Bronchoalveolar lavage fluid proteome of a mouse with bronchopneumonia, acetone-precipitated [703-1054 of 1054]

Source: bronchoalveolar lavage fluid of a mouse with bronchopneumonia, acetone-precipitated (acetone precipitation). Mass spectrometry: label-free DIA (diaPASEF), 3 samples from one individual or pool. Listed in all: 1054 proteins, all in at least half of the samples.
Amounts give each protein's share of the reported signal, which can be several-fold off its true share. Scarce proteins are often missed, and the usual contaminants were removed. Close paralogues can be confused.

* Ncf1 Neutrophil cytosol factor 1 [58 ppm]
* Stat1 Signal transducer and activator of transcription 1 [58 ppm]
* Akr1b8 Aldose reductase-related protein 2 [58 ppm]
* Nudc Nuclear migration protein nudC [58 ppm]
* Fermt3 Fermitin family homolog 3 [58 ppm]
* Naxe NAD(P)H-hydrate epimerase [58 ppm]
* Hnrnpu Heterogeneous nuclear ribonucleoprotein U [58 ppm]
* Hnrnpab Heterogeneous nuclear ribonucleoprotein A/B [58 ppm]
* Anxa7 Annexin A7 [57 ppm]
* Blvrb Flavin reductase (NADPH) [57 ppm]
* Rpl18 Large ribosomal subunit protein eL18 [57 ppm]
* Lmna Prelamin-A/C [57 ppm]
* Nectin1 Nectin-1 [57 ppm]
* Snrpf Small nuclear ribonucleoprotein F [57 ppm]
* Dcxr L-xylulose reductase [56 ppm]
* Nans N-acetylneuraminate-9-phosphate synthase [56 ppm]
* Samhd1 Deoxynucleoside triphosphate triphosphohydrolase SAMHD1 [56 ppm]
* Glud1 Glutamate dehydrogenase 1, mitochondrial [56 ppm]
* Marcksl1 MARCKS-related protein [55 ppm]
* Pld3 5'-3' exonuclease PLD3 [55 ppm]
* Hnrnph2 Heterogeneous nuclear ribonucleoprotein H2 [55 ppm]
* Psmc6 26S proteasome regulatory subunit 10B [55 ppm]
* Coro1c Coronin-1C [54 ppm]
* Notch2 Neurogenic locus notch homolog protein 2 [54 ppm]
* Igf2r Cation-independent mannose-6-phosphate receptor [54 ppm]
* Hspa4l Heat shock 70 kDa protein 4L [54 ppm]
* Aplp2 Amyloid beta precursor like protein 2 [54 ppm]
* Pfdn2 Prefoldin subunit 2 [53 ppm]
* Rps15a Small ribosomal subunit protein uS8 [53 ppm]
* Atp6v1a V-type proton ATPase catalytic subunit A [53 ppm]
* Golm1 Golgi membrane protein 1 [53 ppm]
* Cox6b1 Cytochrome c oxidase subunit 6B1 [52 ppm]
* Eif3b Eukaryotic translation initiation factor 3 subunit B [52 ppm]
* Gmfb Glia maturation factor beta [52 ppm]
* Inhba Inhibin beta A chain [52 ppm]
* Snrpd1 Small nuclear ribonucleoprotein Sm D1 [52 ppm]
* Ptgr1 Prostaglandin reductase 1 [52 ppm]
* Ly6c2 Lymphocyte antigen 6C2 [51 ppm]
* Eif4a1 Eukaryotic initiation factor 4A-I [51 ppm]
* Mapk14 Mitogen-activated protein kinase 14 [51 ppm]
* Pgls 6-phosphogluconolactonase [51 ppm]
* Ehd2 EH domain-containing protein 2 [51 ppm]
* Zyx Zyxin [51 ppm]
* Ptms Parathymosin [51 ppm]
* Hnrnpl Heterogeneous nuclear ribonucleoprotein L [51 ppm]
* Rab5c Ras-related protein Rab-5C [51 ppm]
* Txnl1 Thioredoxin-like protein 1 [50 ppm]
* Prdx3 Thioredoxin-dependent peroxide reductase, mitochondrial [50 ppm]
* Rdx Radixin [50 ppm]
* Itgal Integrin alpha-L [50 ppm]
* Il1r2 Interleukin-1 receptor type 2 [50 ppm]
* Etfb Electron transfer flavoprotein subunit beta [50 ppm]
* Slc39a4 Zinc transporter ZIP4 [50 ppm]
* Ostf1 Osteoclast-stimulating factor 1 [50 ppm]
* Nsfl1c NSFL1 cofactor p47 [50 ppm]
* Hsph1 Heat shock protein 105 kDa [49 ppm]
* Ncf4 Neutrophil cytosol factor 4 [49 ppm]
* Tcp1 T-complex protein 1 subunit alpha [49 ppm]
* Amy2a5 Pancreatic alpha-amylase 2a5 [49 ppm]
* Plec Plectin [49 ppm]
* Psmb9 Proteasome subunit beta type-9 [49 ppm]
* Pf4 Platelet factor 4 [48 ppm]
* Glod4 Glyoxalase domain-containing protein 4 [48 ppm]
* Slc25a5 ADP/ATP translocase 2 [48 ppm]
* Rcc2 Protein RCC2 [48 ppm]
* Fkbp4 Peptidyl-prolyl cis-trans isomerase FKBP4 [48 ppm]
* Cnn2 Calponin-2 [47 ppm]
* Acot1 Acyl-coenzyme A thioesterase 1 [47 ppm]
* Sult1d1 Sulfotransferase 1 family member D1 [47 ppm]
* Gpc1 Glypican-1 [47 ppm]
* Rpsa Small ribosomal subunit protein uS2 [47 ppm]
* Pla2g1b Phospholipase A2 [47 ppm]
* Hadh Hydroxyacyl-coenzyme A dehydrogenase, mitochondrial [47 ppm]
* Thbs4 Thrombospondin-4 [47 ppm]
* Serpina3c Serine protease inhibitor A3C [47 ppm]
* Kpnb1 Importin subunit beta-1 [47 ppm]
* Cpne1 Copine-1 [47 ppm]
* Col4a1 Collagen alpha-1(IV) chain [47 ppm]
* Mal2 Protein MAL2 [46 ppm]
* Stx7 Syntaxin-7 [46 ppm]
* Plod1 Procollagen-lysine,2-oxoglutarate 5-dioxygenase 1 [46 ppm]
* Hspa2 Heat shock-related 70 kDa protein 2 [46 ppm]
* Efhd2 EF-hand domain-containing protein D2 [46 ppm]
* Snrpb Small nuclear ribonucleoprotein-associated protein B [46 ppm]
* Hspg2 Basement membrane-specific heparan sulfate proteoglycan core protein [46 ppm]
* Cct4 T-complex protein 1 subunit delta [46 ppm]
* Rpl13 Large ribosomal subunit protein eL13 [46 ppm]
* Etf1 Eukaryotic peptide chain release factor subunit 1 [46 ppm]
* Lrp2 Low-density lipoprotein receptor-related protein 2 [46 ppm]
* Sh3bgrl Adapter Sh3bgrl [46 ppm]
* Plod3 Multifunctional procollagen lysine hydroxylase and glycosyltransferase LH3 [45 ppm]
* Rpl24 Large ribosomal subunit protein eL24 [45 ppm]
* Pura Transcriptional activator protein Pur-alpha [45 ppm]
* Rpl7a Large ribosomal subunit protein eL8 [45 ppm]
* Cd200 OX-2 membrane glycoprotein [45 ppm]
* Gnb1 Guanine nucleotide-binding protein G(I)/G(S)/G(T) subunit beta-1 [45 ppm]
* Ptbp1 Polypyrimidine tract-binding protein 1 [45 ppm]
* Cela1 Chymotrypsin-like elastase family member 1 [45 ppm]
* Rps26 Small ribosomal subunit protein eS26 [45 ppm]
* Krt7 Keratin, type II cytoskeletal 7 [44 ppm]
* Gclc Glutamate--cysteine ligase catalytic subunit [44 ppm]
* Idh2 Isocitrate dehydrogenase [NADP], mitochondrial [44 ppm]
* Rps11 Small ribosomal subunit protein uS17 [44 ppm]
* Lypla1 Acyl-protein thioesterase 1 [44 ppm]
* Eml2 Echinoderm microtubule-associated protein-like 2 [44 ppm]
* Pam Peptidyl-glycine alpha-amidating monooxygenase [44 ppm]
* Atp1b1 Sodium/potassium-transporting ATPase subunit beta-1 [44 ppm]
* Gnai2 Guanine nucleotide-binding protein G(i) subunit alpha-2 [43 ppm]
* Copa Coatomer subunit alpha [43 ppm]
* Por NADPH--cytochrome P450 reductase [43 ppm]
* Uap1l1 UDP-N-acetylhexosamine pyrophosphorylase-like protein 1 [43 ppm]
* Ganab Neutral alpha-glucosidase AB [43 ppm]
* Npm1 Nucleophosmin [43 ppm]
* Bin2 Bridging integrator 2 [42 ppm]
* Cbx3 Chromobox protein homolog 3 [42 ppm]
* Manf Mesencephalic astrocyte-derived neurotrophic factor [42 ppm]
* Cast Calpastatin [42 ppm]
* Glrx3 Glutaredoxin-3 [42 ppm]
* Hspa1b Heat shock 70 kDa protein 1B [42 ppm]
* Hopx Homeodomain-only protein [42 ppm]
* Rps3 Small ribosomal subunit protein uS3 [42 ppm]
* Atp5f1d ATP synthase F(1) complex subunit delta, mitochondrial [41 ppm]
* Atic Bifunctional purine biosynthesis protein ATIC [41 ppm]
* Psmc3 26S proteasome regulatory subunit 6A [41 ppm]
* Akr1c18 Aldo-keto reductase family 1 member C18 [41 ppm]
* Banf1 Barrier-to-autointegration factor [41 ppm]
* Tnfrsf9 Tumor necrosis factor receptor superfamily member 9 [41 ppm]
* Pgm1 Phosphoglucomutase-1 [41 ppm]
* Niban2 Protein Niban 2 [41 ppm]
* Rps9 Small ribosomal subunit protein uS4 [41 ppm]
* Ceacam1 Cell adhesion molecule CEACAM1 [41 ppm]
* Fam3c Protein FAM3C [40 ppm]
* Apeh Acylamino-acid-releasing enzyme [40 ppm]
* Pdia4 Protein disulfide-isomerase A4 [40 ppm]
* Nt5c 5'(3')-deoxyribonucleotidase, cytosolic type [40 ppm]
* Fh Fumarate hydratase, mitochondrial [40 ppm]
* Erp29 Endoplasmic reticulum resident protein 29 [40 ppm]
* Rps19 Small ribosomal subunit protein eS19 [40 ppm]
* Cnbp CCHC-type zinc finger nucleic acid binding protein [40 ppm]
* Arhgap1 Rho GTPase-activating protein 1 [39 ppm]
* Acly ATP-citrate synthase [39 ppm]
* Gdi1 Rab GDP dissociation inhibitor alpha [39 ppm]
* Lsm3 U6 snRNA-associated Sm-like protein LSm3 [39 ppm]
* Rpl14 Large ribosomal subunit protein eL14 [39 ppm]
* Gaa Lysosomal alpha-glucosidase [39 ppm]
* Cmpk2 UMP-CMP kinase 2, mitochondrial [39 ppm]
* Adss2 Adenylosuccinate synthetase isozyme 2 [39 ppm]
* Nectin2 Nectin-2 [39 ppm]
* Arf3 ADP-ribosylation factor 3 [39 ppm]
* Anxa11 Annexin A11 [39 ppm]
* Lamp3 Lysosome-associated membrane glycoprotein 3 [39 ppm]
* Plek Pleckstrin [39 ppm]
* Ruvbl2 RuvB-like 2 [39 ppm]
* Rpl15 Large ribosomal subunit protein eL15 [39 ppm]
* Sod2 Superoxide dismutase [Mn], mitochondrial [39 ppm]
* Vps4b Vacuolar protein sorting-associated protein 4B [38 ppm]
* Tsn Translin [38 ppm]
* Rplp2 Large ribosomal subunit protein P2 [38 ppm, found in 2 of 3]
* Il6st Interleukin-6 receptor subunit beta [38 ppm]
* Ctsg Cathepsin G [38 ppm]
* Rps23 Small ribosomal subunit protein uS12 [38 ppm]
* Anxa8 Annexin A8 [38 ppm]
* Blvra Biliverdin reductase A [38 ppm]
* Acp1 Low molecular weight phosphotyrosine protein phosphatase [38 ppm]
* Tpd52 Tumor protein D52 [37 ppm]
* Ccl8 C-C motif chemokine 8 [37 ppm]
* Etfa Electron transfer flavoprotein subunit alpha, mitochondrial [37 ppm]
* Acaa2 3-ketoacyl-CoA thiolase, mitochondrial [37 ppm]
* Il1rn Interleukin-1 receptor antagonist protein [37 ppm]
* Abracl Costars family protein ABRACL [37 ppm]
* Pafah1b1 Platelet-activating factor acetylhydrolase IB subunit beta [37 ppm]
* Fuca1 Tissue alpha-L-fucosidase [37 ppm]
* Itm2b Integral membrane protein 2B [36 ppm]
* Rpl27a Large ribosomal subunit protein uL15 [36 ppm]
* Gnpda1 Glucosamine-6-phosphate deaminase 1 [36 ppm]
* Cand1 Cullin-associated NEDD8-dissociated protein 1 [36 ppm]
* Cct3 T-complex protein 1 subunit gamma [36 ppm]
* Dbnl Drebrin-like protein [36 ppm]
* Pdxk Pyridoxal kinase [36 ppm]
* Capn2 Calpain-2 catalytic subunit [36 ppm]
* Prep Prolyl endopeptidase [36 ppm]
* Vars1 Valine--tRNA ligase [36 ppm]
* Rpl6 Large ribosomal subunit protein eL6 [36 ppm]
* Gss Glutathione synthetase [35 ppm]
* Rpl35 Large ribosomal subunit protein uL29 [35 ppm]
* Psmd2 26S proteasome non-ATPase regulatory subunit 2 [35 ppm]
* Isg15 Ubiquitin-like protein ISG15 [35 ppm]
* Chad Chondroadherin [35 ppm]
* Rpl8 Large ribosomal subunit protein uL2 [35 ppm]
* Chmp4b Charged multivesicular body protein 4b [34 ppm]
* Psmd11 26S proteasome non-ATPase regulatory subunit 11 [34 ppm]
* Gns N-acetylglucosamine-6-sulfatase [34 ppm]
* Cct5 T-complex protein 1 subunit epsilon [34 ppm]
* Naca Nascent polypeptide-associated complex subunit alpha, muscle-specific form [34 ppm]
* Prkcsh Glucosidase 2 subunit beta [34 ppm]
* Arl3 ADP-ribosylation factor-like protein 3 [34 ppm]
* Naga Alpha-N-acetylgalactosaminidase [33 ppm]
* Pdlim1 PDZ and LIM domain protein 1 [33 ppm]
* Ckmt1 Creatine kinase U-type, mitochondrial [33 ppm]
* Vwf von Willebrand factor [33 ppm]
* Pygb Glycogen phosphorylase, brain form [33 ppm]
* Cbr3 Carbonyl reductase [NADPH] 3 [33 ppm]
* Neo1 Neogenin [33 ppm]
* Hyou1 Hypoxia up-regulated protein 1 [33 ppm]
* Spr Sepiapterin reductase [33 ppm]
* Arcn1 Coatomer subunit delta [33 ppm]
* Nars1 Asparagine--tRNA ligase, cytoplasmic [32 ppm]
* Glul Glutamine synthetase [32 ppm]
* Niban1 Protein Niban 1 [32 ppm]
* Il16 Pro-interleukin-16 [32 ppm]
* Csf1 Macrophage colony-stimulating factor 1 [32 ppm]
* Ube2n Ubiquitin-conjugating enzyme E2 N [32 ppm]
* Npepps Puromycin-sensitive aminopeptidase [31 ppm]
* Fhl1 Four and a half LIM domains protein 1 [31 ppm]
* Atp1a1 Sodium/potassium-transporting ATPase subunit alpha-1 [31 ppm]
* Mmp12 Macrophage metalloelastase [31 ppm]
* Cspg4 Chondroitin sulfate proteoglycan 4 [31 ppm]
* Mxra8 Matrix remodeling-associated protein 8 [31 ppm]
* Itgax Integrin alpha-X [31 ppm]
* Akr7a2 Aflatoxin B1 aldehyde reductase member 2 [31 ppm]
* Paics Bifunctional phosphoribosylaminoimidazole carboxylase/phosphoribosylaminoimidazole succinocarboxamide synthetase [31 ppm]
* Aprt Adenine phosphoribosyltransferase [30 ppm]
* Purb Transcriptional regulator protein Pur-beta [30 ppm]
* Vapa Vesicle-associated membrane protein-associated protein A [30 ppm]
* Gp1ba Platelet glycoprotein Ib alpha chain [30 ppm]
* Phgdh D-3-phosphoglycerate dehydrogenase [30 ppm]
* Adh1 Alcohol dehydrogenase 1 [30 ppm]
* Reck Reversion-inducing cysteine-rich protein with Kazal motifs [30 ppm]
* Adsl Adenylosuccinate lyase [30 ppm]
* Pdcd5 Programmed cell death protein 5 [30 ppm]
* Rpl38 Large ribosomal subunit protein eL38 [30 ppm, found in 2 of 3]
* Bpnt1 3'(2'),5'-bisphosphate nucleotidase 1 [30 ppm]
* Proc Vitamin K-dependent protein C [30 ppm]
* Adss1 Adenylosuccinate synthetase isozyme 1 [30 ppm]
* Man2a1 Alpha-mannosidase 2 [29 ppm]
* Mapre1 Microtubule-associated protein RP/EB family member 1 [29 ppm]
* Aldh16a1 Aldehyde dehydrogenase family 16 member A1 [29 ppm]
* Psmd7 26S proteasome non-ATPase regulatory subunit 7 [29 ppm, found in 2 of 3]
* Uggt1 UDP-glucose:glycoprotein glucosyltransferase 1 [29 ppm]
* Atp5po ATP synthase peripheral stalk subunit OSCP, mitochondrial [29 ppm]
* Txndc5 Thioredoxin domain-containing protein 5 [29 ppm]
* Mthfd1 C-1-tetrahydrofolate synthase, cytoplasmic [29 ppm]
* Aldh3b1 Aldehyde dehydrogenase family 3 member B1 [29 ppm]
* Cs Citrate synthase, mitochondrial [29 ppm]
* Lsm8 U6 snRNA-associated Sm-like protein LSm8 [29 ppm]
* Oat Ornithine aminotransferase, mitochondrial [29 ppm]
* Igfbp4 Insulin-like growth factor-binding protein 4 [29 ppm]
* Ly75 Lymphocyte antigen 75 [29 ppm]
* Ada Adenosine deaminase [29 ppm]
* Lrrc59 Leucine-rich repeat-containing protein 59 [29 ppm]
* Cela2a Chymotrypsin-like elastase family member 2A [29 ppm]
* Ranbp1 Ran-specific GTPase-activating protein [28 ppm]
* Clic3 Chloride intracellular channel protein 3 [28 ppm]
* Psmd9 26S proteasome non-ATPase regulatory subunit 9 [28 ppm]
* Tpm1 Tropomyosin alpha-1 chain [27 ppm]
* Cryl1 Lambda-crystallin homolog [27 ppm]
* A2ml1 Alpha-2-macroglobulin-like protein 1 [27 ppm]
* Flt4 Vascular endothelial growth factor receptor 3 [27 ppm]
* Gclm Glutamate--cysteine ligase regulatory subunit [27 ppm]
* B3GNT2 N-acetyllactosaminide beta-1,3-N-acetylglucosaminyltransferase 2 [27 ppm]
* Sars1 Serine--tRNA ligase, cytoplasmic [27 ppm]
* Ppa1 Inorganic pyrophosphatase [27 ppm]
* Aox3 Aldehyde oxidase 3 [27 ppm]
* Me1 NADP-dependent malic enzyme [27 ppm]
* Dsg2 Desmoglein-2 [27 ppm]
* Obp1b Odorant-binding protein 1b [27 ppm]
* Aldoc Fructose-bisphosphate aldolase C [27 ppm]
* Twf2 Twinfilin-2 [27 ppm]
* Cyp2a5 Cytochrome P450 2A5 [27 ppm]
* Plaur Urokinase plasminogen activator surface receptor [26 ppm]
* Gart Trifunctional purine biosynthetic protein adenosine-3 [26 ppm]
* Clic4 Chloride intracellular channel protein 4 [26 ppm]
* Lamc1 Laminin subunit gamma-1 [26 ppm]
* Cavin2 Caveolae-associated protein 2 [26 ppm]
* Plbd1 Phospholipase B-like 1 [26 ppm]
* Vbp1 Prefoldin subunit 3 [25 ppm]
* Galk1 Galactokinase [25 ppm]
* Hars1 Histidine--tRNA ligase, cytoplasmic [25 ppm]
* Lrrfip1 Leucine-rich repeat flightless-interacting protein 1 [25 ppm]
* Txndc17 Thioredoxin domain-containing protein 17 [25 ppm]
* Pxdn Peroxidasin homolog [25 ppm]
* Cavin1 Caveolae-associated protein 1 [25 ppm]
* Vdac1 Non-selective voltage-gated ion channel VDAC1 [24 ppm]
* S100a10 Protein S100-A10 [24 ppm]
* Fdps Farnesyl pyrophosphate synthase [24 ppm]
* F9 Coagulation factor IX [23 ppm]
* Nap1l4 Nucleosome assembly protein 1-like 4 [23 ppm]
* Ppp1cb Serine/threonine-protein phosphatase PP1-beta catalytic subunit [23 ppm]
* Ckm Creatine kinase M-type [23 ppm, found in 2 of 3]
* Pfdn5 Prefoldin subunit 5 [22 ppm]
* Creld2 Protein disulfide isomerase Creld2 [22 ppm, found in 2 of 3]
* Rab1b Ras-related protein Rab-1B [22 ppm]
* Bpifb9a Vomeromodulin [22 ppm]
* Kif5b Kinesin-1 heavy chain [22 ppm]
* Nqo2 Ribosyldihydronicotinamide dehydrogenase [quinone] [22 ppm]
* Dnm2 Dynamin-2 [22 ppm]
* Ola1 Obg-like ATPase 1 [21 ppm]
* Pgp Glycerol-3-phosphate phosphatase [21 ppm]
* Kras GTPase KRas [20 ppm]
* Nhlrc3 NHL repeat-containing protein 3 [20 ppm]
* Gfus GDP-L-fucose synthase [20 ppm]
* Rps24 Small ribosomal subunit protein eS24 [20 ppm]
* Clic6 Chloride intracellular channel protein 6 [20 ppm]
* Qdpr Dihydropteridine reductase [20 ppm, found in 2 of 3]
* Eps8l2 Epidermal growth factor receptor kinase substrate 8-like protein 2 [20 ppm, found in 2 of 3]
* Epdr1 Mammalian ependymin-related protein 1 [19 ppm, found in 2 of 3]
* Wars1 Tryptophan--tRNA ligase, cytoplasmic [19 ppm, found in 2 of 3]
* Pvalb Parvalbumin alpha [19 ppm]
* Eci1 Enoyl-CoA delta isomerase 1, mitochondrial [19 ppm]
* Pitpna Phosphatidylinositol transfer protein alpha isoform [19 ppm]
* Cat Catalase [19 ppm]
* Ncf2 Neutrophil cytosol factor 2 [19 ppm]
* Gars1 Glycine--tRNA ligase [18 ppm]
* Dpp3 Dipeptidyl peptidase 3 [17 ppm]
* Sord Sorbitol dehydrogenase [17 ppm]
* Prkar2a cAMP-dependent protein kinase type II-alpha regulatory subunit [17 ppm]
* Acyp1 Acylphosphatase-1 [17 ppm]
* Pdgfra Platelet-derived growth factor receptor alpha [17 ppm]
* Ly6a Lymphocyte antigen 6A-2/6E-1 [17 ppm]
* Acat2 Acetyl-CoA acetyltransferase, cytosolic [17 ppm]
* Reg1 Lithostathine-1 [17 ppm]
* Epx Eosinophil peroxidase [16 ppm]
* Nccrp1 F-box only protein 50 [16 ppm]
* Q91V76 Ester hydrolase C11orf54 homolog [15 ppm]
* Mme Neprilysin [15 ppm]
* Pgm3 Phosphoacetylglucosamine mutase [15 ppm, found in 2 of 3]
* Amdhd2 N-acetylglucosamine-6-phosphate deacetylase [15 ppm]
* Adk Adenosine kinase [15 ppm]
* Eif2s3x Eukaryotic translation initiation factor 2 subunit 3, X-linked [15 ppm]
* Pakap PALM2-AKAP2 fusion protein [15 ppm]
* Nit2 Omega-amidase NIT2 [14 ppm]
* Mdp1 Magnesium-dependent phosphatase 1 [14 ppm]
* Ogn Mimecan [14 ppm, found in 2 of 3]
* Iah1 Isoamyl acetate-hydrolyzing esterase 1 homolog [14 ppm]
* Tagln Transgelin [14 ppm]
* Arrb1 Beta-arrestin-1 [14 ppm]
* Cct2 T-complex protein 1 subunit beta [14 ppm]
* Serpine1 Plasminogen activator inhibitor 1 [13 ppm, found in 2 of 3]
* Acat1 Acetyl-CoA acetyltransferase, mitochondrial [12 ppm]
* Naxd ATP-dependent (S)-NAD(P)H-hydrate dehydratase [12 ppm]
* Sephs1 Selenide, water dikinase 1 [12 ppm, found in 2 of 3]
* Rida 2-iminobutanoate/2-iminopropanoate deaminase [12 ppm]
* Acsl1 Long-chain-fatty-acid--CoA ligase 1 [11 ppm, found in 2 of 3]
* Rps5 Small ribosomal subunit protein uS7 [11 ppm]
* Eif2s1 Eukaryotic translation initiation factor 2 subunit 1 [11 ppm, found in 2 of 3]
* Aco1 Cytoplasmic aconitate hydratase [9.4 ppm]
* Myo1c Unconventional myosin-Ic [8.9 ppm, found in 2 of 3]
* QNG1 Queuosine 5'-phosphate N-glycosylase/hydrolase [8.2 ppm, found in 2 of 3]
* Pcmt1 Protein-L-isoaspartate(D-aspartate) O-methyltransferase [7.8 ppm, found in 2 of 3]
* Cfl2 Cofilin-2 [6.6 ppm, found in 2 of 3]
* Ybx1 Y-box-binding protein 1 [6.6 ppm]
* Ptgr2 Prostaglandin reductase 2 [6 ppm, found in 2 of 3]